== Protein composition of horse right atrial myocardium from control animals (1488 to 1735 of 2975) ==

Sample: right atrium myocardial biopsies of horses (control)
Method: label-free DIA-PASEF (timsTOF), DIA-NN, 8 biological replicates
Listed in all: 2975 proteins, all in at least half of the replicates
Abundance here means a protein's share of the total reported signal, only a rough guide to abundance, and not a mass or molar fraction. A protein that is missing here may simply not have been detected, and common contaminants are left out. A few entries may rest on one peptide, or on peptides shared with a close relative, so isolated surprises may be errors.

NADH-ubiquinone oxidoreductase chain 3 (MT-ND3) | 50 ppm
Isoform of A0A9L0S8S1, LIM and senescent cell antigen-like-containing domain protein (LIMS1) | 50 ppm
Apolipoprotein E (APOE) | 50 ppm
Collagen type XVIII alpha 1 chain (COL18A1) | 50 ppm
U1 small nuclear ribonucleoprotein 70 kDa (SNRNP70) | 50 ppm
Isoform of A0A9L0RVH5, Chromosome 11 open reading frame 68 (C11orf68) | 50 ppm
Galactokinase 1 (GALK1) | 50 ppm
Isoform of A0A3Q2HD63, UDP-N-acetylglucosamine pyrophosphorylase 1 like 1 (UAP1L1) | 50 ppm
Distal membrane arm assembly component 2 like (DMAC2L) | 50 ppm
MutL homolog 3 (MLH3) | 50 ppm
40S ribosomal protein S27 (RPS27L) | 50 ppm
Serpin family F member 1 (SERPINF1) | 50 ppm
Thioesterase superfamily member 4 (THEM4) | 50 ppm
Isoform of A0A9L0RZG3, Mitochondrial ribosomal protein L39 (MRPL39) | 50 ppm
Protein FAM136A (FAM136A) | 49 ppm
Serine/threonine-protein phosphatase 2A activator (PTPA) | 49 ppm
RAP1B, member of RAS onco family (RAP1B) | 49 ppm
Coagulation factor XII (F12) | 49 ppm
Isoform of A0A9L0TIZ2, SLC9A3 regulator 2 (NHERF2) | 49 ppm
Serine and arginine rich splicing factor 6 (SRSF6) | 49 ppm
Prefoldin subunit 3 (VBP1) | 49 ppm
Nicotinate phosphoribosyltransferase (NAPRT) | 49 ppm
Isoform of F7BX37, RB binding protein 7, chromatin remodeling factor (RBBP7) | 49 ppm
Isoform of A0A3Q2HMV1, D-2-hydroxyglutarate dehydrogenase (D2HGDH) | 49 ppm
Ig-like domain-containing protein (A0A5F5PTR6) | 49 ppm
Isoform of F6WYX2, Ryanodine receptor 2 (RYR2) | 49 ppm
Glyceraldehyde-3-phosphate dehydrogenase (F6Y457) | 49 ppm
Isoform of F6XBL5, protein-serine/threonine phosphatase (PPM1A) | 49 ppm
Isoform of F6USC4, VPS26 retromer complex component B (VPS26B) | 49 ppm
Pyridoxal phosphatase (PDXP) | 49 ppm
L-2-hydroxyglutarate dehydrogenase (L2HGDH) | 49 ppm
Isoform of F6SQG2, Glutamyl-tRNA(Gln) amidotransferase subunit B, mitochondrial (GATB) | 49 ppm
Isoform of F6Z6Q7, T-complex protein 1 subunit delta (CCT4) | 49 ppm
Isoform of A0A9L0R5U9, Palmdelphin (PALMD) | 49 ppm
glutamine--tRNA ligase (QARS1) | 49 ppm
Isoform of A0A5F5PSJ5, Cell cycle associated protein 1 (CAPRIN1) | 49 ppm
Isoform of F6UPJ3, Protein 4.1 (EPB41) | 49 ppm
Transmembrane p24 trafficking protein 10 (TMED10) | 49 ppm
TNF receptor associated factor 2 (TRAF2) | 48 ppm
tRNA (guanine(10)-N2)-methyltransferase homolog (TRMT11) | 48 ppm
Isoform of A0A5F5PI48, Arylsulfatase B (ARSB) | 48 ppm
Neurocalcin delta (NCALD) | 48 ppm
Isoform of A0A9L0RZ10, Prostaglandin E synthase 3 like (PTGES3L) | 48 ppm
Isoform of A0A9L0SI63, Endoplasmic reticulum oxidoreductase 1 alpha (ERO1A) | 48 ppm
Isoform of F6Z129, Vanin 1 (VNN1) | 48 ppm
RAB12, member RAS onco family (RAB12) | 48 ppm
Isoform of A0A9L0S2N0, Flotillin (FLOT2) | 48 ppm
Isoform of A0A9L0SR28, Acyl-CoA thioesterase 7 (ACOT7) | 48 ppm
Isoform of A0A5F5PRD9, Histone H2A (H2AZ2) | 48 ppm
Isoform of A0A9L0TCU3, Mitochondrial intermediate peptidase (MIPEP) | 48 ppm
Acetyl-CoA acyltransferase 1 (ACAA1) | 48 ppm
Uncharacterized protein (MRPL23) | 48 ppm
Solute carrier family 25 member 24 (SLC25A24) | 48 ppm
Isoform of F7AYR2, Ribosomal protein L10 (RPL10) | 48 ppm
Phospholipase B domain containing 1 (PLBD1) | 47 ppm
Isoform of A0A9L0SPP9, N(6)-L-threonylcarbamoyladenine synthase (OSGEP) | 47 ppm
Cytoskeleton associated protein 4 (CKAP4) | 47 ppm
Isoform of A0A9L0RAL3, Protein disulfide-isomerase A6 (PDIA6) | 47 ppm
Eukaryotic translation initiation factor 1B (EIF1B) | 47 ppm
Isoform of A0A3Q2HKM4, Poly(A) binding protein cytoplasmic 1 (PABPC1) | 47 ppm
Protein Z, vitamin K dependent plasma glycoprotein (PROZ) | 47 ppm
Cardiomyopathy associated 5 (CMYA5) | 47 ppm
Glutamyl-tRNA(Gln) amidotransferase subunit C, mitochondrial (GATC) | 47 ppm
Tax1-binding protein 3 (TAX1BP3) | 47 ppm
NADP-dependent oxidoreductase domain-containing protein (LOC100070616) | 47 ppm
Isoform of F6RTI8, Collagen type I alpha 2 chain (COL1A2) | 47 ppm
Isoform of A0A9L0T901, NPL4 homolog, ubiquitin recognition factor (NPLOC4) | 47 ppm
aldehyde oxidase (LOC100146833) | 46 ppm
Reticulocalbin 3 (RCN3) | 46 ppm
Proteasome subunit beta (PSMB8) | 46 ppm
Ribosomal protein L22 (RPL22) | 46 ppm
N-acetylgalactosamine-6-sulfatase (GALNS) | 46 ppm
Isoform of F7CWM6, Glucuronidase beta (GUSB) | 46 ppm
Isoform of A0A9L0TKD4, E3 ubiquitin-protein ligase PPP1R11 (PPP1R11) | 46 ppm
Isoform of A0A3Q2I8W6, Chloride intracellular channel protein (CLIC5) | 46 ppm
cAMP-dependent protein kinase inhibitor alpha (PKIA) | 46 ppm
Glutaminase (GLS) | 46 ppm
Isoform of A0A9L0TRH1, Dynein cytoplasmic 1 heavy chain 1 (DYNC1H1) | 46 ppm
Endoplasmic reticulum protein 29 (ERP29) | 46 ppm
Lamin B1 (LMNB1) | 46 ppm
4-aminobutyrate aminotransferase, mitochondrial (ABAT) | 46 ppm
LYR motif containing 9 (LYRM9) | 46 ppm
Isoform of A0A9L0TB97, Solute carrier family 2, facilitated glucose transporter member 4 (SLC2A4) | 46 ppm
Eukaryotic translation initiation factor 3 subunit F (EIF3F) | 46 ppm
Isoform of A0A3Q2I311, Agrin (AGRN) | 46 ppm
Sarcoglycan beta (SGCB) | 46 ppm
Uncharacterized protein (A0A9L0RTY1) | 46 ppm
Isoform of A0A9L0SQM4, Chromosome 14 C5orf63 homolog (C14H5orf63) | 46 ppm
Heterogeneous nuclear ribonucleoprotein A0 (HNRNPA0) | 46 ppm
Isoform of A0A9L0TDI3, Ring-box 1 (RBX1) | 46 ppm
Complement component 4 binding protein alpha (C4BPA) | 46 ppm
Amidohydrolase domain containing 2 (AMDHD2) | 45 ppm
Isoform of A0A9L0R940, Nuclear pore complex protein Nup85 (NUP85) | 45 ppm
40S ribosomal protein S6 (RPS6) | 45 ppm
Small nuclear ribonucleoprotein D3 polypeptide (SNRPD3) | 45 ppm
Isoform of A0A9L0SJK0, Peptidyl-prolyl cis-trans isomerase (PIN4) | 45 ppm
Isoform of A0A9L0R8Q7, Coronin (CORO1A) | 45 ppm
Isoform of F6PWV8, Serpin family H member 1 (SERPINH1) | 45 ppm
Isoform of F6Z2T8, Dynactin subunit 6 (DCTN6) | 45 ppm
Isoform of A0A9L0S1V8, BicC family RNA binding protein 1 (BICC1) | 45 ppm
Cytosolic iron-sulfur assembly component 3 (CIAO3) | 45 ppm
Cytochrome c oxidase assembly protein COX20, mitochondrial (COX20) | 45 ppm
Isoform of A0A9L0SGH6, Septin 5 (SEPTIN5) | 45 ppm
Isoform of F7B7Z9, EWS RNA binding protein 1 (EWSR1) | 45 ppm
Frataxin, mitochondrial (FXN) | 45 ppm
Peptidoglycan-recognition protein (LOC100071039) | 45 ppm
Nebulette (NEBL) | 45 ppm
RNA helicase (DDX39B) | 45 ppm
N-acetylneuraminate synthase (NANS) | 45 ppm
Dipeptidyl peptidase 7 (DPP7) | 45 ppm
Isoform of A0A9L0SC65, Glutathione peroxidase (GPX4) | 44 ppm
Isoform of A0A9L0RV85, Phospholysine phosphohistidine inorganic pyrophosphate phosphatase (LHPP) | 44 ppm
Doublesex and mab-3 related transcription factor 2 (DMRT2) | 44 ppm
Isoform of A0A9L0REA8, Protein argonaute-2 (AGO2) | 44 ppm
Alpha-methylacyl-CoA racemase (AMACR) | 44 ppm
alpha-mannosidase (MAN2C1) | 44 ppm
Phosphodiesterase (PDE3A) | 44 ppm
Globin B1 (LOC100068926) | 44 ppm
Isoform of A0A9L0RLD7, LRP chaperone MESD (MESD) | 44 ppm
UDP-glucose 4-epimerase (GALE) | 44 ppm
Isoform of F6S9V0, Methylthioribose-1-phosphate isomerase (YJU2B) | 44 ppm
Host cell factor C1 (HCFC1) | 44 ppm
Ciliary rootlet coiled-coil, rootletin (CROCC) | 44 ppm
Heteroous nuclear ribonucleoprotein L (HNRNPL) | 44 ppm
Pyruvate dehydrogenase kinase 3 (PDK3) | 44 ppm
Isoform of A0A3Q2I0Z6, leucine--tRNA ligase (LARS2) | 44 ppm
Isoform of F6TRQ6, Spondin 1 (SPON1) | 44 ppm
Isoform of A0A9L0TLG7, LanC like glutathione S-transferase 2 (LANCL2) | 43 ppm
Protein phosphatase 1 regulatory inhibitor subunit 1A (PPP1R1A) | 43 ppm
Ubiquitin-like protein 5 (UBL5) | 43 ppm
Isoform of A0A3Q2I9Q1, NudC domain containing 3 (NUDCD3) | 43 ppm
Isoform of A0A9L0TBM9, Guanidinoacetate N-methyltransferase (GAMT) | 43 ppm
Coiled-coil domain containing 113 (CCDC113) | 43 ppm
Isoform of A0A3Q2LE78, Serine dehydratase like (SDSL) | 43 ppm
Tubulin gamma complex associated protein 6 (TUBGCP6) | 43 ppm
Isoform of A0A9L0TI87, Aldehyde dehydrogenase 16 family member A1 (ALDH16A1) | 43 ppm
Hematopoietic cell-specific Lyn substrate 1 (HCLS1) | 43 ppm
Isoform of F6YTD3, fructose-bisphosphatase (FBP2) | 43 ppm
Drebrin like (DBNL) | 43 ppm
Isoform of A0A9L0SNS3, HDGF like 3 (HDGFL3) | 43 ppm
Death associated protein (DAP) | 43 ppm
Isoform of F7BRQ1, Ubiquilin 1 (UBQLN1) | 43 ppm
EH domain containing 1 (EHD1) | 43 ppm
Isoform of F7CNK7, Canopy FGF signaling regulator 3 (CNPY3) | 43 ppm
Ethylmalonyl-CoA decarboxylase 1 (ECHDC1) | 43 ppm
Isoform of A0A9L0S3W6, Cytochrome c oxidase subunit 7B (LOC100630758) | 43 ppm
NADH-ubiquinone oxidoreductase chain 4 (MT-ND4) | 43 ppm
Isoform of A0A5F5Q049, KRAS proto-onco, GTPase (KRAS) | 43 ppm
Prefoldin subunit 4 (PFDN4) | 43 ppm
Isoform of A0A3Q2GVI2, UDP-glucose glycoprotein glucosyltransferase 1 (UGGT1) | 42 ppm
Isoform of A0A9L0T2D2, Solute carrier family 9 member B2 (SLC9B2) | 42 ppm
Heteroous nuclear ribonucleoprotein H2 (HNRNPH2) | 42 ppm
Isoform of A0A3Q2H191, Adducin 1 (ADD1) | 42 ppm
Isoform of A0A9L0RCY4, RAB21, member RAS onco family (RAB21) | 42 ppm
MICOS complex subunit (APOOL) | 42 ppm
Protein geranylgeranyltransferase type I subunit beta (PGGT1B) | 42 ppm
Isoform of A0A9L0SK33, Pitrilysin metallopeptidase 1 (PITRM1) | 42 ppm
Protein-serine/threonine kinase (PDK2) | 42 ppm
Raftlin, lipid raft linker 1 (RFTN1) | 42 ppm
Angiotensin-converting enzyme (ACE) | 42 ppm
Mitogen-activated protein kinase 14 (MAPK14) | 42 ppm
GDP-fucose protein O-fucosyltransferase 2 (POFUT2) | 42 ppm
Isoform of A0A9L0T9B7, Single-stranded DNA-binding protein (SSBP1) | 42 ppm
Vesicle amine transport 1 (VAT1) | 42 ppm
Threonyl-tRNA synthetase 1 (TARS1) | 42 ppm
Septin (SEPTIN6) | 42 ppm
Migration and invasion enhancer 1 (MIEN1) | 42 ppm
Ring finger protein 114 (RNF114) | 42 ppm
Isoform of F6UTX7, FACT complex subunit SSRP1 (TNKS1BP1) | 42 ppm
Cyclase associated actin cytoskeleton regulatory protein 1 (CAP1) | 42 ppm
N-ribosyldihydronicotinamide:quinone reductase 2 (NQO2) | 42 ppm
Protein phosphatase 2 catalytic subunit alpha (PPP2CA) | 41 ppm
Tripartite motif containing 26 (TRIM26) | 41 ppm
TSC22 domain family member 2 (TSC22D2) | 41 ppm
Isoform of F6Z5Z4, Peptidyl-prolyl cis-trans isomerase E (LOC100054282) | 41 ppm
Small nuclear ribonucleoprotein G (SNRPG) | 41 ppm
Isoform of A0A9L0TSC3, Phosphodiesterase 6D (PDE6D) | 41 ppm
Ribosomal protein S13 (RPS13) | 41 ppm
Isoform of A0A3Q2GSE1, Latent transforming growth factor beta binding protein 4 (LTBP4) | 41 ppm
Lamin B2 (LMNB2) | 41 ppm
Serpin family A member 10 (SERPINA10) | 41 ppm
Fibronectin (FN1) | 41 ppm
Isoform of A0A3Q2HYW2, MYG1 exonuclease (MYG1) | 41 ppm
Steroid receptor RNA activator 1 (SRA1) | 41 ppm
Isoform of F7CLB0, Transmembrane protein 205 (TMEM205) | 41 ppm
Isoform of F7CVP9, Large ribosomal subunit protein eL20 (RPL18A) | 41 ppm
Phosphoribosyl pyrophosphate synthetase associated protein 2 (PRPSAP2) | 41 ppm
Isoform of A0A9L0R1E3, COX assembly mitochondrial protein (CMC1) | 41 ppm
Isoform of A0A9L0TV28, Proteasome 26S subunit, non-ATPase 14 (PSMD14) | 41 ppm
Isoform of A0A9L0S7L3, Hsp90 co-chaperone Cdc37 (CDC37) | 41 ppm
Cytochrome b (MT-CYB) | 41 ppm
NADH-ubiquinone oxidoreductase chain 1 (MT-ND1) | 41 ppm
cysteine--tRNA ligase (CARS1) | 41 ppm
Transformer 2 beta homolog (TRA2B) | 41 ppm
Isoform of A0A9L0SS95, propionate--CoA ligase (ACSS2) | 40 ppm
Isoform of F6XK23, Centrosomal protein 104 (CEP104) | 40 ppm
Complement C1s (C1S) | 40 ppm
Isoform of A0A5F5PTP6, Collagen type VI alpha 3 chain (COL6A3) | 40 ppm
Isoform of A0A9L0S9G4, Integrin-linked protein kinase (ILK) | 40 ppm
Isoform of F6YJP4, Tripartite motif containing 47 (TRIM47) | 40 ppm
Endothelin-1 receptor (EDNRA) | 40 ppm
glutathione transferase (LOC100053468) | 40 ppm
Phosphoglycerate kinase 2 (PGK2) | 40 ppm
UHRF1 binding protein 1 (BLTP3A) | 40 ppm
Isoform of F7AY21, Unc-45 myosin chaperone B (UNC45B) | 40 ppm
Isoform of F6T4G5, DDB1 and CUL4 associated factor 8 (DCAF8) | 40 ppm
RB binding protein 9, serine hydrolase (RBBP9) | 40 ppm
GMP reductase (GMPR2) | 40 ppm
Isoform of A0A5F5PZR4, Actin binding LIM protein 1 (ABLIM1) | 40 ppm
GTP cyclohydrolase I feedback regulator (GCHFR) | 40 ppm
Isoform of F7BVK9, CUGBP Elav-like family member 2 (CELF2) | 40 ppm
Isoform of A0A9L0RRM0, ADF-H domain-containing protein (COTL1) | 40 ppm
Prolylcarboxypeptidase (PRCP) | 40 ppm
Isoform of F7DAH6, RAB3 GTPase activating non-catalytic protein subunit 2 (RAB3GAP2) | 40 ppm
Isoform of F6UGH0, General transcription factor IIH subunit 4 (VARS2) | 40 ppm
GDP-L-fucose synthase (GFUS) | 40 ppm
2-iminobutanoate/2-iminopropanoate deaminase (LOC100147364) | 39 ppm
Isoform of A0A3Q2LGY1, Coiled-coil domain containing 138 (CCDC138) | 39 ppm
Isoform of F6STJ2, Aspartyl-tRNA synthetase 2, mitochondrial (DARS2) | 39 ppm
AMP deaminase (AMPD2) | 39 ppm
Isoform of A0A9L0SSE9, Small ubiquitin like modifier 1 (SUMO1) | 39 ppm
MAPK activated protein kinase 3 (MAPKAPK3) | 39 ppm
Isoform of A0A9L0T0B4, Sphingomyelin phosphodiesterase acid like 3B (SMPDL3B) | 39 ppm
Potassium voltage-gated channel subfamily H member 1 (KCNH1) | 39 ppm
Isoform of A0A9L0TTF0, RAB10, member RAS onco family (RAB10) | 39 ppm
Isoform of A0A9L0SBH6, Molybdenum cofactor synthesis 1 (MOCS1) | 39 ppm
Isoform of F7C647, Dynein cytoplasmic 1 intermediate chain 1 (DYNC1I1) | 39 ppm
Isoform of F6Q698, Major vault protein (MVP) | 39 ppm
Isoform of A0A9L0S6M1, N-myc downstream regulated 1 (NDRG1) | 39 ppm
Isoform of F6VBW6, Caspase 6 (CASP6) | 39 ppm
Coiled-coil-helix-coiled-coil-helix domain containing 7 (CHCHD7) | 39 ppm
Large ribosomal subunit protein uL14 (RPL23) | 39 ppm
Isoform of F7DLX9, Eukaryotic translation initiation factor 2 alpha kinase 1 (EIF2AK1) | 39 ppm
Isoform of A0A9L0RS26, Threonine synthase like 1 (THNSL1) | 39 ppm
Malonyl-CoA-acyl carrier protein transacylase (MCAT) | 39 ppm
Lysozyme (LYZ) | 38 ppm
Isoform of A0A3Q2I615, Large ribosomal subunit protein bL9m (MRPL9) | 38 ppm
Isoform of F6UIC2, 3'(2'), 5'-bisphosphate nucleotidase 1 (BPNT1) | 38 ppm
Isoform of F7BXV9, Laminin subunit alpha 5 (LAMA5) | 38 ppm
Sorting nexin-3 (SNX3) | 38 ppm
Myozenin 2 (MYOZ2) | 38 ppm
DUF2452 domain-containing protein (C2H1orf50) | 38 ppm
Mitochondrial amidoxime reducing component 2 (MTARC2) | 38 ppm
Isoform of F7D8B0, Peptidyl-prolyl cis-trans isomerase-like-like protein (PPIL3) | 38 ppm
Myosin light chain kinase, smooth muscle (MYLK) | 38 ppm
Charged multivesicular body protein 1B (CHMP1B) | 38 ppm
Charged multivesicular body protein 5 (CHMP5) | 38 ppm
Isoform of A0A5F5Q334, Paralemmin (PALM) | 38 ppm